Lysine-specific demethylase 2A (Kdm2a) in Mus musculus [P59997]

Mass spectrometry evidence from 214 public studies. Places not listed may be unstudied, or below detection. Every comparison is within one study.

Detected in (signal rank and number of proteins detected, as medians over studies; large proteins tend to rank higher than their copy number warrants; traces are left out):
E0771 cells  #960 of 6000 (1 study)
induced regulatory T cells  #1000 of 3800 (1 study)
Th17 cells  #1400 of 6000 (1 study)
lymph node T cells  #1600 of 7000 (1 study)
spleen B cells  #1500 of 5900 (2 studies)
activated CD4+ T cells  #1300 of 4600 (2 studies, 1000 to 1600)
B cells  #1600 of 6800 (2 studies, 1100 to 2100)
colon epithelium (Mus musculus with Citrobacter rodentium)  #1600 of 6300 (1 study)
pluripotent stem cells  #1900 of 7000 (1 study)
ML-1 cells  #1900 of 7000 (1 study)
T cells  #1900 of 6800 (2 studies, 1300 to 2500)
spermatocytes  #1900 of 7000 (1 study)
MIN6 cells  #2200 of 8300 (1 study)
kidney medullary cells  #1600 of 4200 (1 study)
lung adenocarcinoma cells  #1800 of 5500 (1 study)
activated B cells  #2200 of 7800 (2 studies, 1900 to 2600)
MutuDC cells  #2100 of 6400 (1 study)
muscle stem cells  #2100 of 6900 (1 study)
cytotoxic T cells  #2100 of 6600 (5 studies, 1700 to 2900)
Th2 cells  #2200 of 7200 (2 studies, 1500 to 3000)
MH22a cells  #2100 of 6300 (1 study)
somites  #2300 of 7500 (1 study)
MEF cells  #1900 of 5100 (1 study)
glomeruli  #2600 of 9700 (1 study)
anterior presomitic mesoderm  #2300 of 7500 (1 study)
blood progenitor cells  #2500 of 8300 (1 study)
marginal zone B cells  #2000 of 4900 (1 study)
splenic marginal zone B cells  #2000 of 4900 (1 study)
posterior presomitic mesoderm  #2500 of 7400 (1 study)
J774A.1 cells  #2200 of 5900 (1 study)
Ba/F3 cells  #2200 of 5300 (2 studies, 2100 to 2200)
spermatogonia  #2300 of 5900 (2 studies, 2200 to 2500)
CD8+ T cells  #2500 of 6800 (10 studies, middle half 2200 to 3200)
RAW264.7 cells  #2300 of 5700 (2 studies, 1200 to 3400)
colon epithelial cells  #2500 of 6800 (3 studies, 1800 to 2900)
naive CD4+ T cells  #1900 of 3800 (3 studies, 1000 to 2100)
embryo head  #2700 of 7400 (1 study)
intestinal crypts  #2000 of 4100 (1 study)
natural killer cells  #2200 of 4600 (1 study)
C2C12 cells  #2800 of 7200 (1 study)
thymus  #3100 of 7900 (2 studies, 2900 to 3200)
naive CD8+ T cells  #2400 of 4700 (2 studies, 1800 to 2900)
head  #2600 of 5800 (1 study)
fibroblasts  #2800 of 6400 (2 studies)
embryo  #2700 of 5700 (1 study)
bone marrow inflammatory monocytes  #2900 of 6700 (1 study)
CD4+ T cells  #3000 of 7100 (6 studies, 2500 to 3700)
T-cell blasts  #2300 of 4100 (1 study)
hepatoma cells  #3300 of 8600 (1 study)
AML12 cells  #2300 of 4100 (3 studies, 2000 to 2500)
mIMCD-3 cells  #2600 of 5100 (2 studies, 1600 to 3600)
NIH-3T3 cells  #2900 of 6200 (4 studies, 2100 to 3200)
immortalized bone marrow-derived macrophages  #2900 of 6300 (1 study)
Hepa 1-6 cells  #3200 of 7800 (1 study)
embryonic stem cells  #2900 of 6100 (13 studies, middle half 2500 to 3200)
podocytes  #3300 of 7400 (1 study)
activated splenocytes  #2700 of 5000 (1 study)
primary myoblasts  #2900 of 6000 (1 study)
embryonic fibroblasts  #3100 of 6400 (18 studies, middle half 2400 to 3700)
kidney glomerulus  #3700 of 8800 (1 study)
BMA3.1A7 cells  #2900 of 5500 (1 study)
spinal cord macrophages  #3600 of 8400 (1 study)
bone marrow monocytes  #2600 of 4100 (1 study)
small cell lung cancer cells  #3100 of 5700 (1 study)
bone marrow-derived macrophages  #3400 of 7100 (4 studies, 3300 to 4300)
pancreatic cancer organoids  #2900 of 5100 (1 study)
bone marrow pro/pre-B cells  #2600 of 4200 (1 study)
testis  #3800 of 8400 (3 studies, 3200 to 4900)
B16-F10 cells  #3600 of 7400 (1 study)
ileum  #3300 of 6100 (1 study)
AML cells  #3200 of 5600 (1 study)
colon (Mus musculus with Citrobacter rodentium)  #3000 of 4700 (1 study)
spleen  #3900 of 8100 (7 studies, 2600 to 5100)
neural retina  #3500 of 6200 (2 studies, 3100 to 3800)
lung tumor  #2900 of 4400 (1 study)
γδT17 cells  #3400 of 6100 (1 study)
intestinal organoids  #3200 of 5300 (2 studies, 2700 to 3800)
IMG microglial cells  #4000 of 7700 (2 studies, 3500 to 4500)
ovary  #4000 of 7900 (1 study)
round spermatids  #3800 of 7000 (1 study)
microglia  #3900 of 7000 (5 studies, 3000 to 5400)
distal colon  #3600 of 6000 (1 study)
Hoxb8 progenitor cells  #3200 of 4800 (1 study)
LM3 cells  #3500 of 5800 (1 study)
lung fibroblasts  #3900 of 7100 (1 study)
gastruloids  #3400 of 5000 (1 study)
BV-2 cells  #4000 of 7100 (2 studies, 2700 to 5300)
proximal colon  #3700 of 5900 (1 study)
diaphragm  #3800 of 6100 (1 study)
spinal cord stem cell cultures  #3400 of 4900 (1 study)
small intestine epithelium  #3400 of 4900 (1 study)
cardiac outflow tract  #3800 of 6200 (1 study)
preosteoclasts  #3700 of 5600 (1 study)
blood myeloid cells  #3800 of 6000 (1 study)
glomerulus  #4000 of 6300 (3 studies, 2300 to 5300)
cortical neurons  #4000 of 6200 (4 studies, 3300 to 5600)
hematopoietic progenitor cells  #4100 of 6600 (1 study)
cancer-associated fibroblasts  #3800 of 5500 (1 study)
LLC cells  #3800 of 5500 (1 study)
kidney  #5300 of 11000 (1 study)
liver  #4700 of 8000 (8 studies, middle half 4000 to 4900)
pancreatic islets  #4800 of 8400 (3 studies, 3500 to 5500)
retina  #4400 of 6700 (4 studies, 2100 to 4900)
colon  #4900 of 8200 (2 studies, 4100 to 5700)
liver sinusoidal endothelial cells  #4400 of 6500 (1 study)
pancreatic cancer cells  #4600 of 7100 (1 study)
intestinal epithelial cells  #4700 of 7300 (1 study)
hippocampus  #5100 of 8400 (1 study)
Neuro-2a cells  #4800 of 7200 (2 studies, 4300 to 5200)
intestine  #5200 of 8000 (1 study)
brain  #5700 of 9700 (2 studies, 5200 to 6200)
brain endothelial cells  #5000 of 7200 (1 study)
striatum  #5600 of 8800 (1 study)
lung  #5600 of 8400 (5 studies, 3300 to 6400)

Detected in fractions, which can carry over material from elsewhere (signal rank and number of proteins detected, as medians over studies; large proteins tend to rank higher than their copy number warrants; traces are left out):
embryonic fibroblasts, chromatin gradient fraction 4  #240 of 1900 (1 study)
embryonic fibroblasts, chromatin gradient fraction 3  #220 of 990 (1 study)
pluripotent stem cells, chromatin  #710 of 5600 (1 study)
embryonic stem cells, chromatin  #630 of 4200 (3 studies, 240 to 1400)
embryonic stem cells, mitotic chromosomes  #620 of 3100 (1 study)
C2C12 cells, nucleus  #1100 of 5800 (1 study)
early differentiated embryonic stem cells, chromatin  #1100 of 4200 (1 study)
brain endothelial cells, extracellular vesicles  #1300 of 4900 (1 study)
mesothelial cells, membranes  #1600 of 6000 (1 study)
embryonic stem cells, nucleus  #1800 of 6700 (1 study)

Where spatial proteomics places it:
nuclear chromatin  E14TG2a cells
chromatin  E14TG2a cells

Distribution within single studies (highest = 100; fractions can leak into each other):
microglia 100, BV-2 cells 22, cultured microglia 11
fractions of neural stem cells: nucleus 100, whole 10, cytosol 3

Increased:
DSS colitis day 80 vs healthy — decellularized extracellular matrix of colon from mice — 1.6-fold (n=5)
48 h vs 0 h — mouse embryonic stem cell-derived gastruloids — 1.5-fold (n=3)
osmotic stress (sucrose 450 mosm/L, 24 h) vs control medium, both mock transfected — mouse embryonic fibroblast (MEF) cells — 1.8-fold (n=5)
osmotic stress (sucrose 450 mosm/L, 24 h) vs control medium, both Bpgm knockdown — mouse embryonic fibroblast (MEF) cells — 1.5-fold (n=5)

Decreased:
LPS + IL-4 stimulation vs naive — primary B cells from mouse lymph nodes, activated in culture — 2.4-fold (n=3)
activated vs naive — primary B cells from mouse lymph nodes — 3.6-fold (n=3)
LPS and IL-4 (24 h) vs naive — CD19+ B cells sorted from lymph nodes of adult C57BL/6 mice — 2-fold (n=3)
anti-CD40 (40 h) vs naive — B cells purified from lymph nodes of adult C57BL/6 mice — 2.2-fold (n=3)
anti-CD40 + IL-4 (40 h) vs naive — B cells purified from lymph nodes of adult C57BL/6 mice — 1.6-fold (n=3)
anti-IgM (40 h) vs naive — B cells purified from lymph nodes of adult C57BL/6 mice — 4.3-fold (n=3)
anti-IgM + anti-CD40 (40 h) vs naive — B cells purified from lymph nodes of adult C57BL/6 mice — 3.9-fold (n=3); this study has 2 more such comparisons
midostaurin (100 nM, 24 h) vs untreated — subcellular fractions of mouse Ba/F3 cells expressing FLT3-ITD in the juxtamembrane domain — 1.7-fold (n=3)
high-fat diet-induced obesity vs chow-fed control — inguinal white adipose tissue of adult male C57BL/6J mice — quantified only in chow control (n=5)
differentiated enterocyte-like state (Wnt inhibition with IWP-2) vs crypt-like state (Wnt stimulation with CHIR99021) — mini-gut organoids grown from mouse Lgr5+ intestinal stem cells in Matrigel — 1.7-fold (n=3)
differentiated (Wnt inhibition, IWP-2) vs crypt-like (Wnt stimulation, CHIR99021) — mini-gut organoids grown in Matrigel from mouse Lgr5+ intestinal stem cells — 1.7-fold (n=3)
late 1-cell embryo vs MII oocyte — mouse oocytes and preimplantation embryos — 2.2-fold (n=3)
LPS (100 ng/ml, 24 h) vs untrained — macrophages differentiated in culture from mouse Hoxb8 progenitors with M-CSF — 1.6-fold (n=4)
poly(I:C) (10 µg/ml, 24 h) vs untrained — macrophages differentiated in culture from mouse Hoxb8 progenitors with M-CSF — 2-fold (n=4)
IL-4 vs untreated — cultured primary mouse mast cells — 1.6-fold (n=4)
IgE and IL-4 vs untreated — cultured primary mouse mast cells — 2-fold (n=4)
IL-4 and IL-33 vs untreated — cultured primary mouse mast cells — 1.9-fold (n=4)
IgE, IL-4 and IL-33 vs untreated — cultured primary mouse mast cells — 1.9-fold (n=4)
early pachytene vs zygotene spermatocytes — sorted male germ cells from mouse testis — 1.8-fold (n=3)

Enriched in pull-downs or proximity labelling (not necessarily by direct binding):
10 µM sterculic acid vs vehicle, no LPS — streptavidin pull-downs of biotin-tetrazine clicked proteins from mouse DC2.4 dendritic cells — 2.3-fold (n=3)
10 µM sterculic acid vs vehicle, both after 100 ng/mL LPS for 24 h — streptavidin pull-downs of biotin-tetrazine clicked proteins from mouse DC2.4 dendritic cells — 2-fold (n=3)
CBX1 reader-BASU pull-down vs nuclear BASU alone — streptavidin pull-downs of nuclear lysates from mouse embryonic stem cells expressing BASU-tagged constructs — 3-fold (n=4)
CBX7 reader-BASU pull-down vs nuclear BASU alone — streptavidin pull-downs of nuclear lysates from mouse embryonic stem cells expressing BASU-tagged constructs — 4.7-fold (n=4)
CBX7-TAF3 dual reader-BASU pull-down vs nuclear BASU alone — streptavidin pull-downs of nuclear lysates from mouse embryonic stem cells expressing BASU-tagged constructs — 11-fold (n=4)
TAF3 reader-BASU pull-down vs nuclear BASU alone — streptavidin pull-downs of nuclear lysates from mouse embryonic stem cells expressing BASU-tagged constructs — 16-fold (n=4)
MBD1 MBD reader-BASU pull-down vs nuclear BASU alone — streptavidin pull-downs of nuclear lysates from mouse embryonic stem cells expressing BASU-tagged constructs — 3.9-fold (n=4)
flow-sorted mitotic chromosomes vs mitotic lysate pellet — mitotic lysate pellet of metaphase-arrested mouse E14Tg2a embryonic stem cells — 6.9-fold (n=3)
Flag-SUZ12-L pull-down vs untagged Suz12 knockout — anti-FLAG pull-downs from nuclear extracts of mouse embryonic stem cells — quantified only in SUZ12-L rescue (n=3)
anti-PRDM9 antibody IP vs rabbit serum mock IP — immunoprecipitates from nuclear extracts of mouse testis — quantified only in anti-PRDM9 IP (n=3)

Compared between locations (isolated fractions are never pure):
liver vs brain — Mus musculus — 1.5-fold higher (n=2)
nucleus vs whole cell input — mouse neural stem cells — 9.6-fold higher (n=4)
nucleus vs cytosol — mouse neural stem cells — 26-fold higher (n=4)

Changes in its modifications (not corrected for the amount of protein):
S28 phosphorylation (P59997): TNF vs untreated, both unstimulated — mouse 3T3-L1 adipocytes differentiated in culture — 1.7-fold lower (n=4)
S28 phosphorylation (P59997): 32 °C vs 37 °C, both in 350 mOsm/l medium — quiescent primary lung fibroblasts from mice, grown to confluence in culture — 1.4-fold lower (n=2)
S394 phosphorylation (P59997): etoposide (0.5 µM, 4 h) vs untreated — mouse embryonic stem cells grown in SILAC medium — 3-fold lower (n=2)
S422 phosphorylation (P59997): pilocarpine-induced status epilepticus vs mock treatment, both 4 h after, diazepam given to both — hippocampus of adult male C57BL/6N mice — 1.3-fold lower (n=4)
S422 phosphorylation (P59997): day 3 vs day 1 after plating, wild-type Erk1 — mouse NIH3T3 cell clones stably expressing human Erk1 — 2.6-fold higher (n=3)
S422 phosphorylation (P59997): day 3 vs day 1 after plating, Erk1 R84H — mouse NIH3T3 cell clones stably expressing human Erk1 — 3.9-fold higher (n=3)
S422 phosphorylation (P59997): day 3 vs day 1 after plating, Erk1 R84S — mouse NIH3T3 cell clones stably expressing human Erk1 — 5.9-fold higher (n=3)
S425 phosphorylation (P59997): high KCl (56 mM, 5 min) vs low KCl (5.6 mM, 5 min) — cultured hippocampal neurons from mouse embryos (DIV21) — 1.6-fold higher (n=4)
S470 phosphorylation (P59997): norepinephrine (30 min) vs untreated — isolated pancreatic islets of mice — 1.5-fold lower (n=3)
S692 phosphorylation (P59997): 32 °C vs 37 °C, both in 350 mOsm/l medium — quiescent primary lung fibroblasts from mice, grown to confluence in culture — 1.5-fold lower (n=2)
S718 phosphorylation (P59997): JAK2 V617F vs wild-type JAK2, both untreated — mouse Ba/F3 pro-B cells expressing JAK2 — 3.7-fold higher (n=4)
S718 phosphorylation (P59997): MEK inhibitor vs DMSO — mouse Ba/F3 pro-B cells expressing JAK2 V617F — quantified only in DMSO (n=4)
S721 phosphorylation (P59997): chronic insulin vs untreated, both insulin-stimulated — mouse 3T3-L1 adipocytes differentiated in culture — 2.6-fold lower (n=4)
S721 phosphorylation (P59997): antimycin A vs untreated, both insulin-stimulated — mouse 3T3-L1 adipocytes differentiated in culture — 2.1-fold lower (n=4)
S731 phosphorylation (P59997): JAK2 V617F vs wild-type JAK2, both untreated — mouse Ba/F3 pro-B cells expressing JAK2 — 2.7-fold higher (n=4)
S731 phosphorylation (P59997): MEK inhibitor vs DMSO — mouse Ba/F3 pro-B cells expressing JAK2 V617F — quantified only in DMSO (n=4)
T550 phosphorylation (P59997): HBSS starvation (1 h) vs fed DMEM, in ULK1-re-expressing cells — ULK1/ULK2 double knockout mouse embryonic fibroblasts — 1.8-fold lower (n=5)
T550 phosphorylation (P59997): day 3 vs day 1 after plating, wild-type Erk1 — mouse NIH3T3 cell clones stably expressing human Erk1 — 3.4-fold lower (n=3)
T713 phosphorylation (P59997): JAK2 V617F vs wild-type JAK2, both untreated — mouse Ba/F3 pro-B cells expressing JAK2 — 3-fold higher (n=4)
T713 phosphorylation (P59997): quizartinib (24 h) vs untreated — mouse Ba/F3 cells expressing FLT3-ITD with the insertion in the juxtamembrane domain — 2.3-fold lower (n=4)